Galactosylgalactosylxylosylprotein 3-beta-glucuronosyltransferase 3 (B3GAT3), Homo sapiens [O94766] (entries 1 to 266 of 533)

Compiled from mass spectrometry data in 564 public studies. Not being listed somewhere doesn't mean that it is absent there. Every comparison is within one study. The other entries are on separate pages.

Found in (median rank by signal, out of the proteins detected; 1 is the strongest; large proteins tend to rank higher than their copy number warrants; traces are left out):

- monocyte-derived mature dendritic cells | #56 of 3900 (1 study)
- Purkinje cells | #760 of 3400 (1 study)
- iPSC-derived endothelial cells | #1100 of 6700 (1 study)
- bronchoalveolar lavage fluid | #980 of 4600 (1 study)
- NCI-H660 cells | #1500 of 9500 (1 study)
- induced hepatocytes | #1200 of 5900 (1 study)
- U-87 MG cells | #1700 of 7400 (3 studies, 1100 to 3800)
- umbilical vein endothelial cells | #1700 of 6500 (1 study)
- COR-L24 cells | #1900 of 8500 (1 study)
- cerebrospinal fluid | #690 of 1100 (1 study)
- BT-549 cells | #1800 of 7200 (2 studies, 560 to 3100)
- TT cells | #2000 of 8100 (1 study)
- QBI-293 cells | #1800 of 7000 (1 study)
- 1321N1 cells | #2300 of 11000 (1 study)
- LGG275 astrocytoma cells | #1700 of 5300 (1 study)
- SNU-423 cells | #1900 of 6600 (1 study)
- Hep3B2.1-7 cells | #1900 of 6600 (1 study)
- astrocytes (Homo sapiens with Human immunodeficiency virus 1 with Severe acute respiratory syndrome coronavirus 2) | #1800 of 5600 (1 study)
- MKL-1 cells (Homo sapiens with Merkel cell polyomavirus) | #1500 of 3900 (1 study)
- hepatic stellate cells | #1900 of 6400 (1 study)
- HD-MB03 cells | #1600 of 4300 (2 studies, 1100 to 2100)
- SW1990 cells | #2100 of 7000 (1 study)
- astrocytes (Homo sapiens with Severe acute respiratory syndrome coronavirus 2) | #1900 of 5600 (1 study)
- PEO1 cells | #2000 of 6300 (1 study)
- neuroblastoma cells | #1600 of 3800 (1 study)
- brain | #2000 of 6300 (1 study)
- diffuse intrinsic pontine glioma cells | #1300 of 2600 (1 study)
- semen | #1100 of 1800 (1 study)
- NB1 cells | #2400 of 8300 (2 studies, 2000 to 2800)
- A549-ACE2 cells (Homo sapiens with Severe acute respiratory syndrome-related coronavirus) | #2000 of 5700 (1 study)
- tear fluid | #1400 of 2700 (2 studies, 1300 to 1500)
- monocyte-derived mature dendritic cells (Homo sapiens with Human alphaherpesvirus 1) | #1700 of 3900 (1 study)
- medulloblastoma tumor | #2500 of 8300 (1 study)
- CD4+ T cells | #2400 of 7700 (2 studies, 1200 to 3600)
- A549-ACE2 cells | #2100 of 5700 (1 study)
- cholangiocytes | #2400 of 7500 (1 study)
- prostate cancer organoids | #2300 of 7100 (1 study)
- T47D cells | #2100 of 5700 (4 studies, 1900 to 3800)
- bile duct | #1900 of 4600 (1 study)
- A375R cells | #2100 of 5600 (1 study)
- pancreatic islets | #2200 of 5800 (2 studies, 2000 to 2300)
- HEK293A cells | #1900 of 4400 (1 study)
- Flp-In T-REx 293 cells | #2600 of 8300 (1 study)
- mammary xenograft tumor (Homo sapiens with Mus musculus) | #2600 of 8100 (1 study)
- pericytes (Homo sapiens with Severe acute respiratory syndrome coronavirus 2) | #2400 of 6500 (1 study)
- iPSC-derived astrocytes (Homo sapiens with JC polyomavirus) | #2600 of 7600 (1 study)
- OVCAR-8 cells | #2300 of 6000 (1 study)
- midbrain organoids | #2300 of 6300 (1 study)
- SaOS-2 cells | #2500 of 7000 (1 study)
- A549-ACE2 cells (Homo sapiens with Severe acute respiratory syndrome coronavirus 2) | #2200 of 5700 (1 study)
- kidney endothelial cells | #2700 of 8500 (1 study)
- MDA-MB-435 cells | #1400 of 2000 (1 study)
- lung endothelial cells | #2800 of 8500 (1 study)
- breast tumor | #2000 of 4600 (5 studies, 1100 to 3200)
- placenta barrier model | #2500 of 7000 (1 study)
- OVCAR-3 cells | #2800 of 8700 (2 studies, 2400 to 3200)
- PSN1 cells | #2900 of 8900 (1 study)
- pericytes | #2400 of 6500 (1 study)
- pericytes (Homo sapiens with Human immunodeficiency virus 1 with Severe acute respiratory syndrome coronavirus 2) | #2400 of 6500 (1 study)
- IMR-90 cells | #2600 of 7500 (1 study)
- N/TERT-1 keratinocytes | #2600 of 6900 (1 study)
- iPSC-derived midbrain dopaminergic neurons | #2600 of 6800 (2 studies, 2000 to 3200)
- HT-1080 cells | #2800 of 8200 (3 studies, 2500 to 3500)
- DKFZ-BT66 cells | #2400 of 5700 (1 study)
- kidney tubular epithelial cells | #3000 of 9200 (1 study)
- PeTa cells | #1900 of 3700 (1 study)
- UPMM2 cells | #1700 of 3000 (1 study)
- astrocytes | #2200 of 4800 (2 studies, 2000 to 2400)
- VL-17A cells | #2400 of 6100 (1 study)
- induced neurons | #2700 of 7600 (3 studies, 2000 to 3400)
- neural stem cells | #2900 of 8400 (2 studies, 2700 to 3100)
- D283 Med cells | #3100 of 9600 (1 study)
- granulosa cells | #2000 of 4000 (4 studies, 1400 to 2400)
- frontal cortex | #2100 of 4100 (1 study)
- proximal tubular epithelial cells | #2500 of 6400 (1 study)
- articular chondrocytes | #2700 of 7200 (1 study)
- melanoma tumor | #1700 of 2700 (1 study)
- iPSC-derived neurons | #2700 of 6900 (3 studies, 2000 to 3500)
- medulloblastoma | #2800 of 7700 (2 studies, 2400 to 3200)
- iPSC-derived macrophages | #2600 of 6400 (2 studies, 2500 to 2700)
- colon mucosa | #2300 of 4900 (1 study)
- RH36 cells | #2100 of 4300 (1 study)
- RD cells | #2900 of 7700 (2 studies, 2500 to 3400)
- UPMM3 cells | #1900 of 3200 (1 study)
- valve interstitial cells | #2900 of 7600 (1 study)
- Huh7 cells (Homo sapiens with SARS coronavirus) | #2700 of 6500 (1 study)
- HSMM-C3 cells | #2100 of 4100 (1 study)
- dentate gyrus | #2300 of 4900 (1 study)
- brainstem organoids | #1800 of 3000 (1 study)
- SK-N-SH cells (Homo sapiens with Severe acute respiratory syndrome coronavirus 2) | #2300 of 4600 (1 study)
- iPSC-derived dopaminergic neurons | #3100 of 8800 (1 study)
- OECM-1 cells | #2800 of 6700 (1 study)
- liver spheroids | #2600 of 5900 (1 study)
- iPSC-derived midbrain progenitor cells | #2800 of 6700 (1 study)
- liver endothelial cells | #3100 of 8400 (1 study)
- glioblastoma primary cells | #1900 of 3200 (1 study)
- EBC-1 cells | #2900 of 7100 (1 study)
- OMM2.3 cells | #2000 of 3300 (1 study)
- iPSC-derived cortical neurons | #2600 of 5500 (2 studies, 2200 to 2900)
- pancreatic cancer cells | #2600 of 5900 (2 studies, 2300 to 3000)
- LNCaP cells | #2800 of 6300 (5 studies, 1900 to 3800)
- OV231 cells | #2900 of 7200 (1 study)
- SK-MEL-147 cells | #3100 of 8000 (1 study)
- cortical organoids | #2600 of 5500 (2 studies, 2200 to 2900)
- monocyte-derived macrophages | #2600 of 5700 (6 studies, 640 to 3700)
- WaGa cells (Homo sapiens with Merkel cell polyomavirus) | #2300 of 4200 (1 study)
- SK-N-BE(2) cells | #2800 of 6600 (2 studies, 2700 to 3000)
- HT-29 cells | #3000 of 7500 (5 studies, 2200 to 4400)
- prostate cancer cells | #3500 of 9600 (1 study)
- jejunal enteroids | #2900 of 6700 (1 study)
- iPSC-derived astrocytes | #2900 of 6900 (3 studies, 990 to 3900)
- craniopharyngioma | #2100 of 3600 (1 study)
- leukemic stem/progenitor cells | #3200 of 7800 (1 study)
- THP-1 cells | #2400 of 4400 (6 studies, 1200 to 4400)
- SK-MEL-28 cells | #3700 of 11000 (1 study)
- differentiated neural progenitor cells | #2800 of 5900 (1 study)
- Huh7 cells (Homo sapiens with MERS coronavirus) | #3000 of 6900 (1 study)
- A375 cells | #2800 of 6200 (10 studies, middle half 2300 to 3300)
- skin | #2500 of 4700 (1 study)
- cervical squamous cell carcinoma cells | #2900 of 6300 (1 study)
- CaOV3 cells | #2600 of 5000 (1 study)
- glioblastoma cells | #3100 of 7200 (3 studies, 2100 to 3200)
- SK-MEL-239 cells | #2500 of 4700 (1 study)
- WM239A cells | #3100 of 7200 (1 study)
- H4 cells | #2600 of 5100 (1 study)
- PC-3 cells | #2900 of 6400 (5 studies, 2500 to 3700)
- Ramos cells | #3000 of 6800 (1 study)
- RPMI 8226 cells | #2600 of 4900 (1 study)
- MV4-11 cells | #3200 of 7400 (3 studies, 2500 to 3300)
- HepG2 cells | #3300 of 7700 (13 studies, middle half 2900 to 3700)
- H441 cells | #3300 of 7700 (2 studies, 3100 to 3400)
- cerebral organoids | #3200 of 7200 (4 studies, 2300 to 4400)
- liver | #2700 of 5000 (4 studies, 1600 to 3800)
- aortic endothelial cells | #3500 of 8600 (1 study)
- brain organoids (Homo sapiens with Oropouche virus) | #2700 of 5200 (1 study)
- brain endothelial cells | #3500 of 8500 (1 study)
- renal proximal tubular epithelial cells | #3300 of 7500 (1 study)
- patient-derived tumoroids | #3100 of 6600 (1 study)
- perirhinal cortex | #2700 of 4900 (1 study)
- aortic smooth muscle cells | #2800 of 5300 (1 study)
- KYSE-270 cells | #3500 of 8300 (1 study)
- skin tumor | #3100 of 6500 (1 study)
- iPSC-derived neural cells | #3500 of 8300 (1 study)
- A549 cells (Homo sapiens with Influenza A virus) | #3600 of 8600 (3 studies, 3400 to 4900)
- blood outgrowth endothelial cells | #3500 of 8300 (1 study)
- SH-SY5Y cells | #3400 of 7500 (9 studies, middle half 3000 to 3800)
- hippocampus | #2800 of 5300 (1 study)
- iPSC-derived cardiac cells | #3200 of 6800 (1 study)
- HMC3 cells | #3500 of 8100 (2 studies, 2500 to 4500)
- NCI-H838 cells | #2200 of 3100 (1 study)
- cardiac endothelial cells | #3600 of 8400 (1 study)
- renal proximal tubular epithelial cells (Homo sapiens with BK polyomavirus) | #3400 of 7500 (1 study)
- kidney organoids | #2500 of 4200 (1 study)
- OCI-AML3 cells | #2600 of 4300 (1 study)
- U251 cells | #2900 of 5400 (3 studies, 2100 to 3400)
- primary hepatocytes | #2900 of 5400 (2 studies)
- LP-1 cells | #3600 of 8100 (1 study)
- CD4+CCR6+ T cells | #2800 of 5000 (1 study)
- SK-MEL-2 cells | #3200 of 6600 (1 study)
- ARPE-19 cells | #3600 of 8300 (1 study)
- HepAD38 cells | #2600 of 4400 (1 study)
- NCI-H1975 cells | #3600 of 7900 (1 study)
- hepatocytes | #2900 of 5100 (3 studies, 2700 to 3000)
- CA1 region of hippocampus | #3000 of 5300 (1 study)
- SU.86.86 cells | #3600 of 7900 (1 study)
- T-REx-293 cells | #3900 of 8900 (1 study)
- BT40 cells | #2800 of 4600 (1 study)
- pancreas | #3300 of 6400 (2 studies, 2400 to 4200)
- Huh7 cells | #3600 of 7500 (8 studies, middle half 2800 to 3800)
- liver sinusoidal endothelial cells | #3400 of 6800 (1 study)
- entorhinal cortex | #2900 of 4800 (1 study)
- fibroblasts | #3200 of 6200 (2 studies, 2600 to 3900)
- SKOV3-IP1 cells | #3300 of 6300 (1 study)
- MCF-7 cells | #3400 of 6900 (15 studies, middle half 1900 to 3800)
- cultured cancer cells | #3800 of 8300 (1 study)
- NCI-H2030 cells | #3300 of 6200 (1 study)
- endothelial colony forming cells | #3800 of 8300 (1 study)
- soleus muscle | #3200 of 5800 (1 study)
- anterior lens capsule | #3100 of 5500 (1 study)
- CHME3 cells | #2600 of 3800 (1 study)
- A673 cells | #3200 of 5900 (2 studies, 3100 to 3300)
- pleura | #3100 of 5500 (1 study)
- MEL202 R625G-DEG cells | #3700 of 7900 (1 study)
- HEK293T cells | #3500 of 7000 (17 studies, middle half 3300 to 4100)
- jejunal enterocytes | #3300 of 6200 (1 study)
- keratinocytes | #2600 of 3800 (1 study)
- pluripotent stem cell-derived neurons | #2700 of 4100 (1 study)
- Huh7 cells (Homo sapiens with Severe acute respiratory syndrome coronavirus 2) | #3200 of 5900 (2 studies, 2900 to 3600)
- skin fibroblasts | #3500 of 6800 (2 studies, 2900 to 4100)
- HCT116 cells | #3600 of 7300 (12 studies, middle half 3400 to 4400)
- K029A cells | #3400 of 6300 (1 study)
- glioma stem cells | #3900 of 8500 (2 studies, 3700 to 4200)
- DAOY cells | #3600 of 7000 (1 study)
- peripheral blood leukemia cells | #3200 of 5600 (3 studies, 3200 to 3400)
- prefrontal cortex | #3900 of 8500 (1 study)
- lentoid bodies | #4000 of 8700 (1 study)
- microglia | #3600 of 7200 (1 study)
- tumor pericytes | #3200 of 5600 (1 study)
- LX-2 cells | #3700 of 7300 (2 studies, 3500 to 3800)
- pancreatic neuroendocrine neoplasm | #3600 of 7000 (1 study)
- iPSC-derived neuronal cells | #3700 of 7600 (1 study)
- MEG-01 cells | #3700 of 7300 (2 studies, 3400 to 3900)
- vertebra bone marrow | #3200 of 5400 (1 study)
- K562 cells | #3700 of 7500 (9 studies, middle half 3100 to 4400)
- HEK293 cells | #3600 of 7100 (27 studies, middle half 2800 to 4200)
- OCI-AML2 cells | #2900 of 4400 (1 study)
- SK-N-BE(2) cells (Homo sapiens with Human alphaherpesvirus 3) | #3200 of 5600 (1 study)
- A549 cells | #3600 of 6700 (20 studies, middle half 2400 to 4100)
- lung tumor | #3600 of 6800 (2 studies, 3200 to 4000)
- Hs 578T cells | #3300 of 5600 (2 studies, 3000 to 3600)
- HEK293 Flp-In cells | #4000 of 8400 (1 study)
- mobilized peripheral blood CD34+ cells | #4000 of 8300 (1 study)
- foreskin fibroblasts | #3700 of 7200 (1 study)
- RPE-1 cells | #3000 of 4600 (1 study)
- JJN-3 cells | #4000 of 8400 (1 study)
- Jurkat cells | #3800 of 7500 (7 studies, 3200 to 5100)
- iPSC-derived cardiomyocytes | #3600 of 6500 (3 studies, 3500 to 3700)
- adrenal gland | #3700 of 6900 (2 studies, 3500 to 3800)
- KMS-34 cells | #3000 of 4700 (1 study)
- peripheral blood mononuclear cells | #3500 of 6100 (4 studies, 2200 to 4000)
- OPM-2 cells | #4000 of 8100 (1 study)
- occipital artery | #2900 of 4200 (1 study)
- SUM159PT cells | #3600 of 6400 (3 studies, 2800 to 4500)
- CD8+ CAR-T cells | #3600 of 6400 (1 study)
- MM1 cells | #3400 of 5900 (1 study)
- cerebral cortex | #3500 of 6100 (2 studies, 3500 to 3600)
- iPSC-derived cardioids | #3000 of 4600 (1 study)
- MDA-MB-231 cells | #3700 of 6600 (9 studies, middle half 3400 to 4000)
- bone marrow mesenchymal stem cells | #3300 of 5500 (2 studies, 2500 to 4200)
- 22Rv1 cells | #3500 of 6000 (3 studies, 2000 to 3500)
- AML cells | #3500 of 6000 (3 studies, 2900 to 4100)
- SEM cells | #4100 of 8100 (1 study)
- 1BR3-hTERT cells | #3900 of 7400 (1 study)
- LS180 cells | #4700 of 11000 (1 study)
- intestinal organoid monolayers (Homo sapiens with microbial community) | #3600 of 6300 (1 study)
- BE(2)-C cells | #3900 of 7400 (1 study)
- DU145 cells | #3600 of 6200 (2 studies, 3200 to 4000)
- LPS141 cells | #3700 of 6600 (1 study)
- retinal pigment epithelium | #3900 of 7100 (1 study)
- MCF7 and T47D cells | #4000 of 7400 (1 study)
- Ewing sarcoma cells | #3900 of 7300 (1 study)
- HUVEC | #4000 of 7500 (4 studies, 1700 to 4400)
- bladder cancer cell lines | #3200 of 4900 (1 study)
- HAP1 cells | #3900 of 7100 (9 studies, middle half 3300 to 4200)
- high-grade glioma | #3100 of 4600 (1 study)
- MIA PaCa-2 cells | #3800 of 6800 (3 studies, 3800 to 3900)
- kidney | #3700 of 6400 (1 study)
- THP-1 macrophages | #3500 of 5500 (5 studies, 2800 to 4300)
- urothelial cells (Homo sapiens with BK polyomavirus) | #4000 of 7500 (1 study)
- HFF-1 cells | #3900 of 7200 (2 studies, 3700 to 4200)
- H460 cells | #3800 of 6500 (1 study)
- testis | #3500 of 5700 (1 study)
- urothelial cells | #4000 of 7500 (1 study)
- CD4+ CAR-T cells | #3300 of 5100 (1 study)
- AML blasts | #3300 of 5000 (1 study)
- DKFZ-BT40 cells | #3500 of 5600 (1 study)
- A431 cells | #3700 of 6200 (2 studies, 2800 to 4600)
- Merkel cell carcinoma xenograft tumor (Homo sapiens with Mus musculus) | #4900 of 11000 (1 study)
- HFF-1 cells (Homo sapiens with Human betaherpesvirus 5) | #3400 of 5100 (1 study)
- MM6 cells | #3700 of 5900 (1 study)
- OE33 cells | #3500 of 5500 (1 study)
- MDA-MB-468 cells | #4500 of 8800 (2 studies, 4400 to 4500)
- KURAMOCHI cells | #3400 of 5100 (1 study)
- HL-60 cells | #3600 of 5600 (2 studies, 3100 to 4100)
- A549 cells (Homo sapiens with Human adenovirus C serotype 5) | #3600 of 5600 (1 study)
- A2780 cells | #4200 of 7600 (2 studies, 3800 to 4600)